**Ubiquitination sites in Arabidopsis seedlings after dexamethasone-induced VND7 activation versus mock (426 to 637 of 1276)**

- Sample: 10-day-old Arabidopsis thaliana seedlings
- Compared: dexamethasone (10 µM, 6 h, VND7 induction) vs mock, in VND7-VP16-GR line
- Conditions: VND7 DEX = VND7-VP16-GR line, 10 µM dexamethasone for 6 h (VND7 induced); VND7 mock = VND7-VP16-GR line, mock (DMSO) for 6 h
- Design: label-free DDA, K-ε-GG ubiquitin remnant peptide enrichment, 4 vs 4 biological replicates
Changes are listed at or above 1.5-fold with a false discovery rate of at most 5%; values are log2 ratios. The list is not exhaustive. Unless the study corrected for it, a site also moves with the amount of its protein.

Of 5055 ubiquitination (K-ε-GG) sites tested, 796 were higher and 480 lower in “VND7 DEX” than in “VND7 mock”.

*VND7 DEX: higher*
Elongation factor 2 (LOS1 K260) [Q9ASR1]: +1.8, 3/3 agree; Protein kinase superfamily protein (At3g59110 K229) [AT3G59110]: +1.8, 4/4 agree; Zinc finger A20 and AN1 domain-containing stress-associated protein 7 (SAP7 K53) [Q9SZ69]: +1.8, 4/4 agree; Histone deacetylase HDT2 (HDT2 K237) [Q56WH4]: +1.8, 4/4 agree; UDP-glucuronic acid decarboxylase 3 (UXS3 K233) [Q9FIE8]: +1.8, 4/4 agree; Protein WEAK CHLOROPLAST MOVEMENT UNDER BLUE LIGHT 1 (WEB1 K407) [O48724]: +1.7, 3/3 agree; Protein NCA1 (NCA1 K219) [Q9M2V1]: +1.7, 3/3 agree; Agmatine coumaroyltransferase (ACT K234) [Q9FNP9]: +1.7, 4/4 agree; alpha/beta-Hydrolases superfamily protein (AT1G18460.1 K190): +1.7, 4/4 agree; SecY protein transport family protein (At2g34250 K393) [AT2G34250]: +1.7, 4/4 agree; BEST Arabidopsis thaliana protein match is: kinectin-related (TAIR:AT5G66250.3) (At2g17990 K285) [AT2G17990]: +1.7, 4/4 agree; Guanine nucleotide exchange factor SPIKE 1 (SPK1 K612) [Q8SAB7]: +1.7, 3/3 agree; Probable pectin methyltransferase QUA3 (QUA3 K10) [Q93W95]: +1.7, 3/3 agree; Cytochrome P450 72A15 (CYP72A15 K437) [Q9LUC5]: +1.7, 3/3 agree; Cellulose synthase-like protein B3 (CSLB3 K651) [Q8RX83]: +1.7, 4/4 agree; Ras-related protein RABG3a (RABG3A K141) [Q948K8]: +1.7, 4/4 agree; Cellulose synthase A catalytic subunit 6 [UDP-forming] (CESA6 K476) [Q94JQ6]: +1.7, 4/4 agree; Auxin transport protein BIG (BIG K4766) [Q9SRU2]: +1.7, 4/4 agree; H/ACA ribonucleoprotein complex subunit 4 (CBF5 K194) [Q9LD90]: +1.7, 3/3 agree; zinc finger (C3HC4-type RING finger) family protein (At3g10810 K3) [AT3G10810]: +1.6, 4/4 agree; Transmembrane emp24 domain-containing protein p24delta7 (At1g14010 K127) [Q8GYG1]: +1.6, 3/3 agree; Proteasome subunit beta type-5-A (PBE1 K39) [O23717]: +1.6, 2/2 agree; 1-aminocyclopropane-1-carboxylate synthase 7 (ACS7 K358) [Q9STR4]: +1.6, 3/3 agree; Protein LEAD-SENSITIVE 1 (PSE1 K113) [Q93V51]: +1.6, 4/4 agree; Protein REDUCED CHLOROPLAST COVERAGE 2 (REC2 K1214) [F4JKH6]: +1.6, 4/4 agree; Protein PLASTID MOVEMENT IMPAIRED 1 (PMI1 K419) [Q9C8E6]: +1.6, 2/2 agree; E3 ubiquitin-protein ligase UPL2 (UPL2 K1345) [Q8H0T4]: +1.6, 4/4 agree; Uncharacterized TPR repeat-containing protein At1g05150 (At1g05150 K199) [O23052]: +1.6, 4/4 agree; Exocyst complex component EXO70A1 (EXO70A1 K356) [Q9LZD3]: +1.6, 3/3 agree.
High mobility group B protein 1 (HMGB1 K116) [O49595]: +1.6, 2/2 agree; Protein IQ-DOMAIN 3 (IQD3 K58) [Q9FT53]: +1.6, 4/4 agree; At4g13612 (At4g13615 K48) [AT4G13615]: +1.6, 4/4 agree; Probable glycosyltransferase STELLO2 (STL2 K13) [Q9SCN0]: +1.6, 4/4 agree; Metal transporter Nramp6 (NRAMP6 K253) [Q9S9N8]: +1.6, 3/3 agree; Major facilitator superfamily protein (At1g64650 K400) [AT1G64650]: +1.5, 4/4 agree; Coatomer subunit beta-1 (At4g31480 K698) [Q9SV21]: +1.5, 4/4 agree; Cellulose synthase A catalytic subunit 3 [UDP-forming] (CESA3 K459) [Q941L0]: +1.5, 4/4 agree; Sphingosine-1-phosphate lyase (DPL1 K98) [Q9C509]: +1.5, 3/3 agree; Temperature-induced lipocalin-1 (TIL K157) [Q9FGT8]: +1.5, 2/2 agree; SRP72 RNA-binding domain (At1g67680 K647) [AT1G67680]: +1.5, 3/3 agree; NADH--cytochrome b5 reductase 1 (CBR1 K184) [Q9ZNT1]: +1.5, 2/2 agree; ATP-citrate synthase beta chain protein 1 (ACLB-1 K593) [Q9C522]: +1.5, 4/4 agree; DEK domain-containing chromatin-associated protein 4 (DEK4 K39) [F4K4Y5]: +1.5, 3/3 agree; Glycine-rich RNA-binding protein 7 (RBG7 K60) [Q03250]: +1.5, 4/4 agree; Histone deacetylase HDT2 (HDT2 K268) [Q56WH4]: +1.5, 3/3 agree; Protein DEHYDRATION-INDUCED 19 (DI19-1 K6) [Q39083]: +1.5, 4/4 agree; Calnexin homolog 1 (CNX1 K514) [P29402]: +1.5, 4/4 agree; Protein YIP4b (YIP4B K140) [Q93VH1]: +1.5, 3/3 agree; Cytochrome c oxidase subunit 6b-1 (COX6B-1 K151) [Q9S7L9]: +1.5, 2/2 agree; Transmembrane emp24 domain-containing protein p24delta4 (CYB K175) [Q9FVU0]: +1.5, 4/4 agree; Small ribosomal subunit protein eS12y (RPS12C K79) [Q9SKZ3]: +1.5, 4/4 agree; Probable serine/threonine-protein kinase PBL3 (PBL3 K370) [O49840]: +1.5, 3/3 agree; Ubiquitin carboxyl-terminal hydrolase 14 (UBP14 K203) [Q8L6Y1]: +1.5, 2/2 agree; Coatomer subunit beta-1 (At4g31480 K659) [Q9SV21]: +1.5, 4/4 agree; Zinc finger A20 and AN1 domain-containing stress-associated protein 3 (SAP3 K150) [Q9ZNU9]: +1.5, 4/4 agree; cytochrome P450, family 87, subfamily A, polypeptide 6 (At1g64950 K201) [AT1G64950]: +1.5, 3/3 agree; Sugar transporter ESL1 (ESL1 K253) [Q94KE0]: +1.5, 4/4 agree; Cytochrome P450 98A3 (CYP98A3 K85) [O22203]: +1.5, 4/4 agree.
Signal recognition particle 19 kDa protein (SRP19 K53) [Q943Z6]: +1.5, 4/4 agree; Patellin-6 (PATL6 K301) [Q9SCU1]: +1.5, 4/4 agree; Protein REDUCED CHLOROPLAST COVERAGE 2 (REC2 K1224) [F4JKH6]: +1.5, 4/4 agree; Rab5-interacting family protein (At5g49540 K9) [AT5G49540]: +1.4, 2/2 agree; Ankyrin repeat domain-containing protein 2A (AKR2A K15) [Q9SAR5]: +1.4, 4/4 agree; Protein of unknown function (DUF620) (At1g27690 K180) [AT1G27690]: +1.4, 4/4 agree; ATP-citrate synthase beta chain protein 2 (ACLB-2 K327) [Q9FGX1]: +1.4, 4/4 agree; Serine/threonine-protein kinase 52 (CBC2 K5) [Q9FGB1]: +1.4, 2/2 agree; TOM1-like protein 1 (TOL1 K26) [Q9LFL3]: +1.4, 4/4 agree; Probable calcium-binding protein CML20 (CML20 K98) [O82659]: +1.4, 4/4 agree; Protein IQ-DOMAIN 31 (IQD31 K444) [Q8L4D8]: +1.4, 3/3 agree; Protein LEAD-SENSITIVE 1 (PSE1 K14) [Q93V51]: +1.4, 4/4 agree; Plasma membrane-associated cation-binding protein 1 (PCAP1 K157) [Q96262]: +1.4, 4/4 agree.

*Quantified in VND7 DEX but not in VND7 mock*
RNA-binding (RRM/RBD/RNP motifs) family protein (At1g72800 K40) [AT1G72800]: 4/4 replicates; Protein of unknown function (DUF620) (At1g79420 K5) [AT1G79420]: 4/4 replicates; Protein of unknown function (DUF1223) (At5g54240 K115) [AT5G54240]: 4/4 replicates; Cellulose synthase A catalytic subunit 7 [UDP-forming] (CESA7 K435) [Q9SWW6]: 4/4 replicates; Metal transporter Nramp6 (NRAMP6 K32) [Q9S9N8]: 4/4 replicates; Beta-1,4-xylosyltransferase IRX9 (IRX9 K103) [Q9ZQC6]: 4/4 replicates; Phospholipase D alpha 4 (PLDALPHA4 K242) [Q9C888]: 4/4 replicates; Phragmoplastin DRP1C (DRP1C K547) [Q8LF21]: 4/4 replicates; Rho GTPase-activating protein 3 (ROPGAP3 K153) [Q8GYY5]: 4/4 replicates; Cysteine protease XCP2 (XCP2 K262) [Q9LM66]: 4/4 replicates; Cytochrome b5 isoform E (CYTB5-E K6) [Q42342]: 4/4 replicates; Probable serine/threonine-protein kinase PBL28 (PBL28 K84) [Q84M95]: 4/4 replicates; Probable serine/threonine-protein kinase PBL28 (PBL28 K234) [Q84M95]: 4/4 replicates; AP-4 complex subunit epsilon (At1g31730 K525) [Q8L7A9]: 4/4 replicates.
Protein of unknown function, DUF547 (At5g60720 K397) [AT5G60720]: 4/4 replicates; Agmatine coumaroyltransferase (ACT K189) [Q9FNP9]: 4/4 replicates; Sulfite exporter TauE/SafE family protein 5 (At4g21250 K298) [F4JIP9]: 4/4 replicates; Putative glycosyl hydrolase of unknown function (DUF1680) (At5g12950 K712) [AT5G12950]: 4/4 replicates; Cellulose synthase A catalytic subunit 4 [UDP-forming] (CESA4 K731) [Q84JA6]: 4/4 replicates; RNA-binding (RRM/RBD/RNP motifs) family protein (At1g72800 K94) [AT1G72800]: 4/4 replicates; Cellulose synthase A catalytic subunit 4 [UDP-forming] (CESA4 K644) [Q84JA6]: 4/4 replicates; Protein of unknown function, DUF547 (At5g60720 K274) [AT5G60720]: 4/4 replicates; Cytochrome B5 isoform C (CYTB5-C K71) [Q9ZNV4]: 4/4 replicates; Myosin heavy chain-related protein (At1g63300 K462) [AT1G63300]: 4/4 replicates; Peroxidase 66 (PER66 K144) [Q9LT91]: 4/4 replicates; Glucuronoxylan 4-O-methyltransferase 3 (GXM3 K166) [Q9LQ32]: 4/4 replicates; HXXXD-type acyl-transferase family protein (At3g62160 K309) [AT3G62160]: 4/4 replicates; Kinesin-like protein KIN-7F (KIN7F K644) [F4JUI9]: 4/4 replicates.
Family of unknown function (DUF662) (At2g36355 K13) [AT2G36355]: 4/4 replicates; Probable galacturonosyltransferase 12 (GAUT12 K310) [Q9FH36]: 4/4 replicates; Glucuronoxylan 4-O-methyltransferase 3 (GXM3 K98) [Q9LQ32]: 4/4 replicates; Glucuronoxylan 4-O-methyltransferase 3 (GXM3 K192) [Q9LQ32]: 4/4 replicates; Mannan endo-1,4-beta-mannosidase 6 (MAN6 K248) [Q9LZV3]: 4/4 replicates; Serine carboxypeptidase-like 20 (SCPL20 K156) [Q8L7B2]: 4/4 replicates; Mannan endo-1,4-beta-mannosidase 6 (MAN6 K206) [Q9LZV3]: 4/4 replicates; Cupredoxin superfamily protein (At3g27200 K118) [AT3G27200]: 4/4 replicates; F-box protein At4g18380 (At4g18380 K86) [O49508]: 4/4 replicates; Interactor of constitutive active ROPs 5 (ICR5 K45) [Q8VYU8]: 4/4 replicates; Probable serine/threonine-protein kinase PBL28 (PBL28 K341) [Q84M95]: 4/4 replicates; Casein kinase 1-like protein 10 (CKL10 K324) [Q9LW62]: 4/4 replicates; Serine carboxypeptidase-like 20 (SCPL20 K375) [Q8L7B2]: 4/4 replicates; Serine/arginine-rich-splicing factor SR34 (SR34 K170) [O22315]: 4/4 replicates.
Cytochrome P450 superfamily protein (At2g12190 K424) [AT2G12190]: 4/4 replicates; Reticulon-like protein B21 (RTNLB21 K153) [Q56X72]: 4/4 replicates; Tetratricopeptide repeat (TPR)-like superfamily protein (At1g78120 K145) [AT1G78120]: 4/4 replicates; Protein PIR (PIR K276) [Q5S2C3]: 4/4 replicates; Protein of unknown function (DUF579) (At4g24910 K207) [AT4G24910]: 4/4 replicates; TOM1-like protein 1 (TOL1 K379) [Q9LFL3]: 4/4 replicates; Isoflavone reductase homolog P3 (At1g75280 K193) [P52577]: 4/4 replicates; Formin-like protein 11 (FH11 K79) [Q9MA60]: 4/4 replicates; Phospholipase D alpha 4 (PLDALPHA4 K366) [Q9C888]: 4/4 replicates; Cysteine protease XCP2 (XCP2 K80) [Q9LM66]: 4/4 replicates; Protein of unknown function, DUF547 (At5g60720 K280) [AT5G60720]: 4/4 replicates; unknown protein (AT1G47410.2 K122): 4/4 replicates; Cysteine protease XCP2 (XCP2 K115) [Q9LM66]: 4/4 replicates; COBRA-like protein 4 (COBL4 K255 and/or K256) [Q9LFW3]: 4/4 replicates.
Glucuronoxylan 4-O-methyltransferase 3 (GXM3 K39) [Q9LQ32]: 4/4 replicates; U-box domain-containing protein 26 (PUB26 K229) [Q9FXA4]: 4/4 replicates; SKP1-like protein 7 (ASK7 K76) [Q9LSY0]: 4/4 replicates; Cysteine protease XCP1 (XCP1 K261) [O65493]: 4/4 replicates; Kinesin-like protein KIN-14I (KIN14I K777) [F4IL57]: 4/4 replicates; Protein REDUCED WALL ACETYLATION 3 (RWA3 K41) [Q66GQ5]: 4/4 replicates; AP-1 complex subunit mu-2 (AP1M2 K232) [O22715]: 4/4 replicates; Probable galacturonosyltransferase 12 (GAUT12 K127) [Q9FH36]: 4/4 replicates; Probable beta-D-xylosidase 2 (BXL2 K183) [Q94KD8]: 4/4 replicates; ACT domain-containing protein ACR8 (ACR8 K4) [Q9LNA5]: 4/4 replicates; Homocysteine S-methyltransferase 1 (HMT-1 K56) [Q9SDL7]: 4/4 replicates; Putative glycosyl hydrolase of unknown function (DUF1680) (At5g12950 K413) [AT5G12950]: 4/4 replicates; WEB family protein At3g51220 (At3g51220 K64) [Q9SD24]: 4/4 replicates; Coatomer subunit gamma (At4g34450 K82) [Q0WW26]: 4/4 replicates.

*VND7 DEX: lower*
Leucine-rich repeat protein kinase family protein (At5g63410 K378) [AT5G63410]: -1.2, 2/2 agree; Actin-interacting protein 1-2 (AIP1-2 K121) [Q9LV35]: -1.2, 4/4 agree; 5-methyltetrahydropteroyltriglutamate--homocysteine methyltransferase 1 (MS1 K406) [O50008]: -1.2, 4/4 agree; Protein ECERIFERUM 26 (CER26 K209) [Q9SVM9]: -1.2, 3/3 agree; Plant UBX domain-containing protein 13 (PUX13 K202) [Q9C5G7]: -1.2, 4/4 agree; Sucrose transport protein SUC1 (SUC1 K8) [Q39232]: -1.2, 4/4 agree; Mitochondrial transcription termination factor family protein (At4g19650 K120) [AT4G19650]: -1.2, 3/3 agree; Probable 2-oxoacid dependent dioxygenase (GSL-OH K76) [Q9SKK4]: -1.2, 4/4 agree; Phenylalanine ammonia-lyase 2 (PAL2 K124) [P45724]: -1.2, 2/2 agree.
Heat shock protein 90-2 (HSP90-2 K277) [P55737]: -1.2, 3/3 agree; UDP-glucose 6-dehydrogenase 4 (UGD4 K59) [Q9FM01]: -1.2, 3/3 agree; Monothiol glutaredoxin-S17 (GRXS17 K154) [Q9ZPH2]: -1.2, 3/3 agree; Cysteine synthase 1 (OASA1 K172) [P47998]: -1.2, 4/4 agree; 1-aminocyclopropane-1-carboxylate oxidase 2 (ACO2 K6) [Q41931]: -1.2, 4/4 agree; Glyceraldehyde-3-phosphate dehydrogenase GAPC1, cytosolic (GAPC1 K219) [P25858]: -1.2, 4/4 agree; Methionine aminopeptidase 2B (MAP2B K309) [Q56Y85]: -1.2, 2/2 agree; 6-phosphogluconate dehydrogenase, decarboxylating 2 (PGD2 K90) [Q9FWA3]: -1.2, 4/4 agree; Protein ECERIFERUM 26 (CER26 K294) [Q9SVM9]: -1.2, 4/4 agree.
Protein TOPLESS (TPL K102) [Q94AI7]: -1.2, 4/4 agree; Gamma-glutamyl peptidase 3 (GGP3 K215) [Q9M0A5]: -1.2, 2/2 agree; Heat shock 70 kDa protein 1 (HSP70-1 K192) [P22953]: -1.2, 4/4 agree; Histone H2B.4 (At2g37470 K135) [Q9ZUS0]: -1.2, 4/4 agree; Shikimate O-hydroxycinnamoyltransferase (HST K217) [Q9FI78]: -1.2, 2/2 agree; Cleavage and polyadenylation specificity factor subunit 1 (CPSF160 K838) [Q9FGR0]: -1.2, 4/4 agree; Dehydrin HIRD11 (HIRD11 K42) [Q9SLJ2]: -1.2, 4/4 agree; 3-ketoacyl-CoA synthase 20 (KCS20 K357) [Q9FG87]: -1.2, 2/2 agree; Ras-related small GTP-binding family protein (AT1G70490.3 K15 and/or K16): -1.1, 2/2 agree.
Pyruvate decarboxylase 2 (PDC2 K378) [Q9FFT4]: -1.1, 2/2 agree; Nitrilase 1 (NIT1 K56) [P32961]: -1.1, 4/4 agree; Small ribosomal subunit protein RACK1z (RACK1A K228) [O24456]: -1.1, 4/4 agree; 5-methyltetrahydropteroyltriglutamate--homocysteine methyltransferase 2 (MS2 K406) [Q9SRV5]: -1.1, 4/4 agree; Amino acid permease 5 (AAP5 K94) [Q8GUM3]: -1.1, 4/4 agree; Elongation factor 1-beta 2 (At5g19510 K46) [Q9SCX3]: -1.1, 3/3 agree; Mitochondrial Rho GTPase 1 (MIRO1 K86) [Q8RXF8]: -1.1, 4/4 agree; Selenium-binding protein 2 (SBP2 K394) [Q93WN0]: -1.1, 3/3 agree; Ribonuclease TUDOR 1 (TSN1 K759) [Q8VZG7]: -1.1, 3/3 agree.
Multiple C2 domain and transmembrane region protein 6 (MCTP6 K61) [Q9SKA3]: -1.1, 3/3 agree; Cysteine synthase 1 (OASA1 K191) [P47998]: -1.1, 4/4 agree; 14-3-3-like protein G-BOX factor 14 lambda (GRF6 K108) [P48349]: -1.1, 3/3 agree; Aconitate hydratase 1 (ACO1 K692) [Q42560]: -1.1, 4/4 agree; ABC transporter G family member 36 (ABCG36 K1123) [Q9XIE2]: -1.1, 2/2 agree; Peroxisomal and mitochondrial division factor 2 (PMD2 K37) [Q9SHJ6]: -1.1, 4/4 agree; AMP deaminase (AMPD K413) [O80452]: -1.1, 3/3 agree; AAA-ATPase At5g17760 (At5g17760 K483) [Q9FN75]: -1.1, 4/4 agree; Serine/threonine protein phosphatase 2A 59 kDa regulatory subunit B' gamma isoform (B'GAMMA K481) [Q8RW96]: -1.1, 2/2 agree.
Phenylalanine ammonia-lyase 1 (PAL1 K618) [P35510]: -1.1, 3/3 agree; Beta carbonic anhydrase 2, chloroplastic (BCA2 K299) [P42737]: -1.1, 4/4 agree; Protein of unknown function, DUF593 (At4g13160 K160) [AT4G13160]: -1.1, 2/2 agree; Cytosolic sulfotransferase 16 (SOT16 K109) [Q9C9D0]: -1.1, 2/2 agree; Methionine aminotransferase BCAT4 (BCAT4 K318) [Q9LE06]: -1.1, 3/3 agree; Peptidyl-prolyl cis-trans isomerase CYP19-1 (CYP19-1 K16) [Q38900]: -1.1, 4/4 agree; COP9 signalosome complex subunit 7 (CSN7 K16) [Q94JU3]: -1.1, 3/3 agree; Proteasome subunit alpha type-6-B (PAA2 K74) [O81147]: -1.1, 4/4 agree; Peptidyl-prolyl cis-trans isomerase CYP18-4 (CYP18-4 K141) [Q42406]: -1.1, 4/4 agree.
Protein transport protein SEC23 F (SEC23F K37) [Q8VXX0]: -1.1, 3/3 agree; Heavy metal-associated isoprenylated plant protein 5 (HIPP05 K132) [Q9SJL2]: -1.0, 2/2 agree; Aspartate--tRNA ligase 2, cytoplasmic (IBI1 K147) [Q9M084]: -1.0, 3/3 agree; 26S proteasome regulatory subunit 6A homolog A (RPT5A K131) [Q9SEI2]: -1.0, 4/4 agree; Adenine nucleotide alpha hydrolases-like superfamily protein (At5g14680 K94) [AT5G14680]: -1.0, 2/2 agree; Protein trichome birefringence (TBR K7) [Q9FG35]: -1.0, 4/4 agree; Proliferating cell nuclear antigen 2 (PCNA2 K164) [Q9ZW35]: -1.0, 4/4 agree; Sucrose transport protein SUC2 (SUC2 K8) [Q39231]: -1.0, 3/3 agree; unknown protein (At2g25270 K538) [AT2G25270]: -1.0, 3/3 agree.
4-alpha-glucanotransferase DPE2 (DPE2 K940) [Q8RXD9]: -1.0, 4/4 agree; Bifunctional UDP-glucose 4-epimerase and UDP-xylose 4-epimerase 1 (UGE1 K77) [Q42605]: -1.0, 3/3 agree; Protein DETOXIFICATION 36 (DTX36 K502) [Q9SAB0]: -1.0, 2/2 agree; Small ribosomal subunit protein eS1z (RPS3AA K55) [Q9CAV0]: -1.0, 4/4 agree; Aldehyde dehydrogenase family 7 member B4 (ALDH7B4 K335) [Q9SYG7]: -1.0, 4/4 agree; Nitrilase 1 (NIT1 K48) [P32961]: -1.0, 4/4 agree; Probable nucleoredoxin 1 (At1g60420 K390) [O80763]: -1.0, 4/4 agree; Peroxisomal adenine nucleotide carrier 2 (PNC2 K265 and/or K266) [Q8VZS0]: -1.0, 4/4 agree.